Long-chain-fatty-acid--CoA ligase (ACSL1), Equus caballus

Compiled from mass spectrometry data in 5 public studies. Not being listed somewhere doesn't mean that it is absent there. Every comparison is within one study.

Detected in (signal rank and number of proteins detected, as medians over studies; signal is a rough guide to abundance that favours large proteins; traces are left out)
• right ventricle; no. 100 of 4600 (1 study)
• left ventricle; no. 240 of 3600 (2 studies, 95 to 380)
• right atrium; no. 320 of 3900 (2 studies, 120 to 510)
• left atrium; no. 500 of 3100 (3 studies, 150 to 690)
• superficial digital flexor tendon; no. 1300 of 4600 (1 study)
• deep digital flexor tendon; no. 1200 of 3900 (1 study)
• common digital extensor tendon; no. 1300 of 3800 (1 study)
• myofibroblasts; no. 1900 of 3200 (1 study)